# PTB-containing, cubilin and LRP1-interacting protein (Pid1) in Mus musculus

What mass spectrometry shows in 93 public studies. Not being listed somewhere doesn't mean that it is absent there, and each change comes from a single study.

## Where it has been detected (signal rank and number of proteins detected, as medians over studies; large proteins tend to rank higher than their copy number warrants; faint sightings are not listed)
• Hoxb8-derived macrophages: no. 1000 of 5100 (2 studies, 860 to 1200)
• peritoneal macrophages: no. 1700 of 6800 (1 study)
• bone marrow-derived macrophages: no. 1900 of 6200 (7 studies, 1300 to 2700)
• macrophages: no. 1800 of 5500 (2 studies, 1600 to 2100)
• RAW264.7 cells: no. 1600 of 3800 (2 studies, 1300 to 1900)
• cortical astrocytes: no. 2500 of 6500 (1 study)
• immortalized bone marrow-derived macrophages: no. 1900 of 3500 (3 studies, 1400 to 3000)
• quadriceps muscle: no. 2100 of 4000 (1 study)
• preosteoclasts: no. 2500 of 5600 (1 study)
• fibroblasts: no. 3200 of 7900 (1 study)
• N9 microglia: no. 2900 of 6300 (1 study)
• lung: no. 3100 of 6600 (5 studies, 1800 to 6100)
• spinal cord stem cell cultures: no. 3500 of 7700 (1 study)
• thoracic aorta: no. 3600 of 7900 (1 study)
• cultured microglia: no. 3600 of 7000 (1 study)
• liver: no. 3500 of 6000 (31 studies, middle half 2600 to 3900)
• gonadal white adipocytes: no. 4000 of 7600 (1 study)
• epididymal white adipose tissue: no. 3800 of 6700 (2 studies, 3100 to 4400)
• peritoneal exudate cells: no. 3200 of 4700 (1 study)
• hippocampus: no. 3300 of 4900 (5 studies, 1800 to 5500)
• skin fibroblasts: no. 3500 of 5400 (1 study)
• IMG microglial cells: no. 4200 of 7700 (2 studies, 4100 to 4300)
• podocytes: no. 4200 of 7400 (1 study)
• embryonic fibroblasts: no. 3700 of 5900 (2 studies, 2000 to 5500)
• visceral adipose tissue: no. 4600 of 8700 (1 study)
• subcutaneous adipose tissue: no. 4600 of 8700 (1 study)
• microglia: no. 4300 of 7700 (2 studies, 3900 to 4800)
• splenic red pulp macrophages: no. 4000 of 6400 (1 study)
• ovary: no. 4500 of 7900 (1 study)
• spinal cord macrophages: no. 4800 of 8400 (1 study)
• embryo head: no. 4600 of 7400 (1 study)
• brain: no. 5200 of 9400 (3 studies, 4700 to 5500)
• gonadal adipose tissue: no. 4300 of 6400 (1 study)
• brain endothelial cells: no. 4700 of 7200 (1 study)
• thalamus: no. 5300 of 8800 (1 study)
• kidney: no. 6000 of 11000 (1 study)
• primary neurons: no. 6200 of 9200 (1 study)

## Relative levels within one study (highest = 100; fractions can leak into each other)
• cultured microglia 100, BV-2 cells 24, microglia 22
• liver 100, brain 39, kidney 25

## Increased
• Compound 27 Elovl1 inhibitor (5 days) vs vehicle — cytoplasmic fraction of bone marrow cells from INR leukemic mice co-cultured with bone marrow endothelial cells — 2.6x (n=3)
• Compound 27 Elovl1 inhibitor (7 days) vs vehicle — membrane fraction of bone marrow cells from INR leukemic mice co-cultured with bone marrow endothelial cells — 1.5x (n=3)
• Zbed6 knockout vs wild type — C2C12 mouse myoblast cells — 2.4x
• p62 T352A knock-in vs p62 wild type, both with hepatocyte Atg7 knockout — cytoplasmic fraction of livers from 3-month-old C57BL/6 mice — 1.9x
• Pkp2 conditional knockout vs control — right ventricle of mice — 1.4x (n=5)

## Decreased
• 4 weeks vs 1 week of age — brain of C57BL/6J mice — 2.1x (n=9)
• CCDC134 knockout vs control sgRen — Hoxb8-immortalized myeloid progenitors from C57BL/6 mice differentiated into macrophages in culture — 2.3x (n=4)
• interleukin-4 (24 h) vs untreated, in wild type cells — immortalized adult-derived mouse microglial (IMG) cells — 2x (n=3)
• interleukin-4 (24 h) vs untreated, in Kdm5b knockout cells — immortalized adult-derived mouse microglial (IMG) cells — 2x (n=3)
• Kdm5b knockout pool vs wild type, both untreated — immortalized adult-derived mouse microglial (IMG) cells — 1.6x (n=3)
• CDAHFD vs regular chow — liver of mice — 1.5x (n=6)
• hepatocyte-specific Atg7 knockout vs control — cytoplasmic fraction of livers from 3-month-old C57BL/6 mice — 1.8x
• poly(I:C) (10 µg/ml, 24 h) vs untrained — macrophages differentiated in culture from mouse Hoxb8 progenitors with M-CSF — 1.6x (n=4)
• Ndufs4 knockout vs non-targeting control — allograft tumors of mouse melanoma cells grown in C57BL/6 mice — 2.2x (n=4)
• APP NL-G-F knock-in vs wild type, 12 months old — CD11b-positive microglia isolated from cerebrum of mice — 2.2x (n=3)
• IFN-γ activation vs resting — phagosomes isolated from RAW264.7 mouse macrophages — 12x (n=3)
• 14-week-old vs 4-week-old females — sciatic nerve of C57BL/6J mice — quantified only in female 4 wk (n=3)
• high-fat diet vs control diet — subcutaneous white adipose tissue of adult male C57BL/6 mice — 3.4x (n=6)
• cold (5 °C) vs thermoneutral (30 °C), 3 weeks — subcutaneous white adipose tissue of male C57BL/6J mice — 1.7x (n=5)

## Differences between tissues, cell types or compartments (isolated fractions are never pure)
• kidney vs brain — Mus musculus — 1.6x lower (n=2)
• kidney vs liver, ZT4 — Mus musculus nuclear extract — 5x lower (n=3)
• kidney vs liver, ZT7 — Mus musculus nuclear extract — 4.4x lower (n=3)
• kidney vs liver, ZT10 — Mus musculus nuclear extract — 10x lower (n=3)
• liver vs brain — Mus musculus — 2.6x higher (n=2)
• lung vs liver, ZT7 — Mus musculus nuclear extract — 1.6x lower (n=3)

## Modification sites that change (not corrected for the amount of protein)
• S214 phosphorylation (Q3UBG2): pilocarpine-induced status epilepticus vs mock treatment, both 24 h after, diazepam given to both — hippocampus of adult male C57BL/6N mice — 1.4x lower (n=4)